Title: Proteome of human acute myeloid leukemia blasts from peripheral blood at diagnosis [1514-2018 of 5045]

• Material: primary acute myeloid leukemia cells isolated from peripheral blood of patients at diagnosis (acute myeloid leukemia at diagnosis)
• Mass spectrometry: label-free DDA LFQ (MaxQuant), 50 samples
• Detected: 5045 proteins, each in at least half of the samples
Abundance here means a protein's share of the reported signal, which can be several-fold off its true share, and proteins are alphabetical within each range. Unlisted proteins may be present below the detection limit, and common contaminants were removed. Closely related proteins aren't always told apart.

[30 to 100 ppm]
ABHD16A [O95870]; ABI1 [Q8IZP0]; ACAT2 [Q9BWD1]; ACBD3 [Q9H3P7]; ACO1 [P21399]; ACOT2 [P49753]; ACSF2 [Q96CM8]; ACSF3 [Q4G176]; ADAM10 [O14672]; ADK [P55263]; ADNP [Q9H2P0]; AGO1 [Q9UL18]; AGPAT5 [Q9NUQ2]; AGTRAP [Q6RW13]; AHCYL1 [O43865]; AIMP2 [Q13155]; ALDH1B1 [P30837]; ALDH3A2 [P51648]; ANKFY1 [Q9P2R3]; ANKRD44 [Q8N8A2]; AP2A2 [O94973]; AP3B1 [O00203].
AP3M1 [Q9Y2T2]; APOA1 [P02647]; APOBEC3C [Q9NRW3]; APOC3 [P02656]; APPL1 [Q9UKG1]; ARAP1 [Q96P48]; ARF4 [P18085]; ARF6 [P62330]; ARHGAP17 [Q68EM7]; ARHGEF18 [Q6ZSZ5]; ARID1B [Q8NFD5]; ARPC5L [Q9BPX5]; ARRB2 [P32121]; ASH2L [Q9UBL3]; ASPH [Q12797]; ATG3 [Q9NT62]; ATM [Q13315]; ATP2B4 [P23634]; ATP5F1D [P30049]; ATP5F1E/ATP5F1EP2 [P56381]; ATP5IF1 [Q9UII2]; ATP6V1C1 [P21283].
ATP6V1G1 [O75348]; ATXN10 [Q9UBB4]; ATXN2L [Q8WWM7]; BAG1 [Q99933]; BASP1 [P80723]; BCKDHA [P12694]; BCKDHB [P21953]; BCL2L13 [Q9BXK5]; BDH1 [Q02338]; BLMH [Q13867]; BRD4 [O60885]; BRIX1 [Q8TDN6]; BSG [P35613]; BTF3L4 [Q96K17]; BUD31 [P41223]; C11orf54 [Q9H0W9]; CAB39 [Q9Y376]; CAMK2G [Q13555]; CASP3 [P42574]; CBFB [Q13951]; CD180 [Q99467]; CD47 [Q08722].
CD9 [P21926]; CDK5RAP3 [Q96JB5]; CDKN2AIP [Q9NXV6]; CEBPZ [Q03701]; CENPK [Q9BS16]; CES1 [P23141]; CFD [P00746]; CHID1 [Q9BWS9]; CHORDC1 [Q9UHD1]; CISD1 [Q9NZ45]; CISD2 [Q8N5K1]; CLTB [P09497]; CMAS [Q8NFW8]; COASY [Q13057]; COMMD8 [Q9NX08]; COMMD9 [Q9P000]; COPS3 [Q9UNS2]; COPS6 [Q7L5N1]; COQ5 [Q5HYK3]; COQ9 [O75208]; CRKL [P46109]; CRLF3 [Q8IUI8].
CRNKL1 [Q9BZJ0]; CRYZL1 [O95825]; CSDE1 [O75534]; CSNK2A2 [P19784]; CSRP1 [P21291]; CSTF1 [Q05048]; CSTF2 [P33240]; CSTF2T [Q9H0L4]; CTBP2 [P56545]; CTPS1 [P17812]; CTR9 [Q6PD62]; CTSH [P09668]; CUL4A [Q13619]; CYP20A1 [Q6UW02]; DCAF1 [Q9Y4B6]; DCK [P27707]; DDAH2 [O95865]; DDT/DDTL [P30046]; DDX19A [Q9NUU7]; DDX27 [Q96GQ7]; DEF6 [Q9H4E7]; DGLUCY [Q7Z3D6].
DHRS4 [Q9BTZ2]; DIAPH2 [O60879]; DIDO1 [Q9BTC0]; DIS3 [Q9Y2L1]; DNAH8 [Q96JB1]; DNAJB1 [P25685]; DNAJC10 [Q8IXB1]; DNAJC11 [Q9NVH1]; DNAJC3 [Q13217]; DNMT1 [P26358]; DPM1 [O60762]; DR1 [Q01658]; DRG1 [Q9Y295]; DYNC1LI1 [Q9Y6G9]; ECI2 [O75521]; ECPAS [Q5VYK3]; EDF1 [O60869]; EEA1 [Q15075]; EIF2A [Q9BY44]; EIF2AK2 [P19525]; EIF3J [O75822]; EIF4G2 [P78344].
EIF5B [O60841]; ELF1 [P32519]; ELOC [Q15369]; EMC1 [Q8N766]; EMD [P50402]; EPB41 [P11171]; EPHX1 [P07099]; EPS15 [P42566]; ERAP2 [Q6P179]; ERGIC1 [Q969X5]; ETFDH [Q16134]; EVI2B [P34910]; EVL [Q9UI08]; FAHD1 [Q6P587]; FAM162A [Q96A26]; FBP1 [P09467]; FCGRT [P55899]; FDPS [P14324]; FES [P07332]; FGA [P02671]; FGR [P09769]; FIS1 [Q9Y3D6].
FKBP2 [P26885]; FKBP8 [Q14318]; FNTA [P49354]; FXR1 [P51114]; G3BP2 [Q9UN86]; GALNT7 [Q86SF2]; GATAD2A [Q86YP4]; GATAD2B [Q8WXI9]; GFM1 [Q96RP9]; GIMAP4 [Q9NUV9]; GLRX [P35754]; GLRX3 [O76003]; GM2A [P17900]; GMIP [Q9P107]; GNA13 [Q14344]; GNAQ [P50148]; GNAS [P63092]; GNB4 [Q9HAV0]; GNL3 [Q9BVP2]; GOLPH3 [Q9H4A6]; GORASP2 [Q9H8Y8]; GOT1 [P17174].
GPS1 [Q13098]; GPX4 [P36969]; GRN [P28799]; GRPEL1 [Q9HAV7]; GSDMD [P57764]; GTF2F1 [P35269]; GTF2F2 [P13984]; GTPBP4 [Q9BZE4]; GYG1 [P46976]; GYS1 [P13807]; H6PD [O95479]; HDHD2 [Q9H0R4]; HEBP1 [Q9NRV9]; HIP1 [O00291]; HLA-C [P10321]; HM13 [Q8TCT9]; HMBS [P08397]; HP [P00738]; HPCAL1 [P37235]; HSP90AB2P [Q58FF8]; HSPB1 [P04792]; HVCN1 [Q96D96].
IDUA [P35475]; IGF2BP2 [Q9Y6M1]; IGF2R [P11717]; IKBKB [O14920]; IKZF1 [Q13422]; ILKAP [Q9H0C8]; ILVBL [A1L0T0]; IST1 [P53990]; ITPA [Q9BY32]; KATNAL2 [Q8IYT4]; KDM3B [Q7LBC6]; KIF2A [O00139]; KPNA3 [O00505]; LACTB [P83111]; LAIR1 [Q6GTX8]; LAMTOR2 [Q9Y2Q5]; LARP1 [Q6PKG0]; LARP7 [Q4G0J3]; LAS1L [Q9Y4W2]; LCP2 [Q13094]; LGALS3 [P17931]; LPCAT3 [Q6P1A2].
LPXN [O60711]; LRCH4 [O75427]; LRRC8D [Q7L1W4]; LSM8 [O95777]; LYAR [Q9NX58]; LYPLA2 [O95372]; MAGT1 [Q9H0U3]; MANBA [O00462]; MAP2K3 [P46734]; MAPKAPK2 [P49137]; MAPRE2 [Q15555]; MAVS [Q7Z434]; MCTS1 [Q9ULC4]; MCU [Q8NE86]; MDC1 [Q14676]; MDN1 [Q9NU22]; METAP1 [P53582]; MFSD10 [Q14728]; MGST3 [O14880]; MICOS13 [Q5XKP0]; MIX23 [Q4VC31]; MOB1A [Q9H8S9].
MOB4 [Q9Y3A3]; MORC3 [Q14149]; MPDU1 [O75352]; MPG [P29372]; MRPL37 [Q9BZE1]; MRPS27 [Q92552]; MSH3 [P20585]; MSH6 [P52701]; MT-ATP6 [P00846]; MTA1 [Q13330]; MTX1 [Q13505]; MTX2 [O75431]; MVB12A [Q96EY5]; MYADM [Q96S97]; NAA15 [Q9BXJ9]; NAE1 [Q13564]; NBEAL2 [Q6ZNJ1]; NCF4 [Q15080]; NCKAP1L [P55160]; NCOA5 [Q9HCD5]; NCSTN [Q92542]; NDUFA12 [Q9UI09].
NDUFAB1 [O14561]; NDUFB4 [O95168]; NDUFB5 [O43674]; NDUFB8 [O95169]; NDUFS5 [O43920]; NDUFS7 [O75251]; NDUFS8 [O00217]; NDUFV2 [P19404]; NELFB [Q8WX92]; NIFK [Q9BYG3]; NIPBL [Q6KC79]; NME1 [P15531]; NOL6 [Q9H6R4]; NOL8 [Q76FK4]; NOP10 [Q9NPE3]; NOP9 [Q86U38]; NT5C2 [P49902]; NUP37 [Q8NFH4]; NUP62 [P37198]; NUP88 [Q99567]; NXF1 [Q9UBU9]; OGT [O15294].
OSGEP [Q9NPF4]; OSTC [Q9NRP0]; OXSR1 [O95747]; PADI4 [Q9UM07]; PAF1 [Q8N7H5]; PAFAH1B3 [Q15102]; PCCA [P05165]; PCYOX1 [Q9UHG3]; PCYOX1L [Q8NBM8]; PDCD10 [Q9BUL8]; PDIA5 [Q14554]; PDPR [Q8NCN5]; PDXK [O00764]; PES1 [O00541]; PGRMC2 [O15173]; PHF5A [Q7RTV0]; PHGDH [O43175]; PIGK [Q92643]; PIGS [Q96S52]; PIK3R1 [P27986]; PIK3R4 [Q99570]; PIP4K2A [P48426].
PITPNB [P48739]; PLBD2 [Q8NHP8]; PLCB2 [Q00722]; PLD3 [Q8IV08]; PLOD3 [O60568]; PLP2 [Q04941]; PLPBP [O94903]; PLXNB2 [O15031]; PMPCB [O75439]; POLD1 [P28340]; POLR1A [O95602]; POLR2C [P19387]; POLR2E [P19388]; POLR2H [P52434]; PPIH [O43447]; PPIL4 [Q8WUA2]; PPP1R12A [O14974]; PPP1R18 [Q6NYC8]; PPP2R2A [P63151]; PPP3CA [Q08209]; PPP4R3A [Q6IN85]; PPP6R1 [Q9UPN7].
PQBP1 [O60828]; PRF1 [P14222]; PRG2 [P13727]; PRMT5 [O14744]; PRRC1 [Q96M27]; PSMB6 [P28072]; PSMD8 [P48556]; PSME3 [P61289]; PSMF1 [Q92530]; PTBP3 [O95758]; PTCD3 [Q96EY7]; PTDSS1 [P48651]; PTGES2 [Q9H7Z7]; PTK2B [Q14289]; PTPN1 [P18031]; PTPN11 [Q06124]; PUM3 [Q15397]; PYM1 [Q9BRP8]; QDPR [P09417]; QKI [Q96PU8]; QTRT2 [Q9H974]; RAB11FIP1 [Q6WKZ4].
RAB18 [Q9NP72]; RAB29 [O14966]; RAB5B [P61020]; RAC1/RAC3 [P63000]; RANBP3 [Q9H6Z4]; RAP2B [P61225]; RBM12 [Q9NTZ6]; RBM15 [Q96T37]; RBM17 [Q96I25]; RBM22 [Q9NW64]; RBM26 [Q5T8P6]; RBM28 [Q9NW13]; RBM4 [Q9BWF3]; RBP4 [P02753]; RDH11 [Q8TC12]; RFC3 [P40938]; RFC5 [P40937]; RNASEH2A [O75792]; RNASEH2B [Q5TBB1]; RNF20 [Q5VTR2]; RNF40 [O75150]; ROCK1 [Q13464].
RP2 [O75695]; RPF2 [Q9H7B2]; RPRD2 [Q5VT52]; RRP9 [O43818]; RSF1 [Q96T23]; S100A12 [P80511]; SAFB2 [Q14151]; SARS2 [Q9NP81]; SASH3 [O75995]; SCAF4 [O95104]; SCAMP3 [O14828]; SCPEP1 [Q9HB40]; SEC16A [O15027]; SEC23IP [Q9Y6Y8]; SEC63 [Q9UGP8]; SEH1L [Q96EE3]; SELENOF [O60613]; SELENOH [Q8IZQ5]; SERPINB10 [P48595]; SERPINB8 [P50452]; SF3B5 [Q9BWJ5]; SIRPA [P78324].
SLC25A12 [O75746]; SLC25A13 [Q9UJS0]; SLC2A3/SLC2A14 [P11169]; SLC33A1 [O00400]; SLC3A2 [P08195]; SMAP [O00193]; SMS [P52788]; SNAP23 [O00161]; SNRPB2 [P08579]; SNRPC [P09234]; SNX1 [Q13596]; SNX27 [Q96L92]; SP100 [P23497]; SP110 [Q9HB58]; SPCS1 [Q9Y6A9]; SPTA1 [P02549]; SPTLC1 [O15269]; STAT5B [P51692]; STAT6 [P42226]; STRBP [Q96SI9]; SUGT1 [Q9Y2Z0]; SULT1A1/SULT1A2 [P50225].
SUMF2 [Q8NBJ7]; SUMO1 [P63165]; TAOK3 [Q9H2K8]; TBC1D5 [Q92609]; TEX10 [Q9NXF1]; TGFB1 [P01137]; THEMIS2 [Q5TEJ8]; THOC1 [Q96FV9]; THOC3 [Q96J01]; THOC5 [Q13769]; THOC6 [Q86W42]; THOP1 [P52888]; THUMPD1 [Q9NXG2]; TIA1 [P31483]; TIMM13 [Q9Y5L4]; TIMM44 [O43615]; TIMM50 [Q3ZCQ8]; TIMM9 [Q9Y5J7]; TLR2 [O60603]; TMCO1 [Q9UM00]; TMEM205 [Q6UW68]; TMEM33 [P57088].
TMX3 [Q96JJ7]; TMX4 [Q9H1E5]; TNFAIP8 [O95379]; TNFAIP8L2 [Q6P589]; TNPO3 [Q9Y5L0]; TOMM22 [Q9NS69]; TOMM40 [O96008]; TOMM6 [Q96B49]; TPM2 [P07951]; TRA2A [Q13595]; TRIM22 [Q8IYM9]; TRMT10C [Q7L0Y3]; TRRAP [Q9Y4A5]; TSFM [P43897]; TTN [Q8WZ42]; TUBA1A [Q71U36]; TUBB1 [Q9H4B7]; TUBB6 [Q9BUF5]; TUBG1/TUBG2 [P23258]; TXNDC12 [O95881]; TXNRD2 [Q9NNW7]; UBA7 [P41226].
UBAP2L [Q14157]; UBE2K [P61086]; UBLCP1 [Q8WVY7]; UBXN1 [Q04323]; UCHL5 [Q9Y5K5]; UFC1 [Q9Y3C8]; UMPS [P11172]; UNC45A [Q9H3U1]; UQCRQ [O14949]; USP10 [Q14694]; USP39 [Q53GS9]; USP48 [Q86UV5]; UTRN [P46939]; VAMP3 [Q15836]; VAMP7 [P51809]; VAV1 [P15498]; VIRMA [Q69YN4]; VPS35L [Q7Z3J2]; VRK1 [Q99986]; VSIR [Q9H7M9]; VTA1 [Q9NP79]; WASF2 [Q9Y6W5].
WASHC2A [Q641Q2]; WASHC4 [Q2M389]; WASHC5 [Q12768]; WBP11 [Q9Y2W2]; WDFY1 [Q8IWB7]; WDR12 [Q9GZL7]; WDR18 [Q9BV38]; WDR3 [Q9UNX4]; WDR43 [Q15061]; WIPF1 [O43516]; WRNIP1 [Q96S55]; XAB2 [Q9HCS7]; XRCC1 [P18887]; YY1 [P25490]; ZC3H4 [Q9UPT8]; ZC3HAV1 [Q7Z2W4]; ZMPSTE24 [O75844]; ZNF22 [P17026]; ZNF326 [Q5BKZ1]; ZNF638 [Q14966]; ZRANB2 [O95218].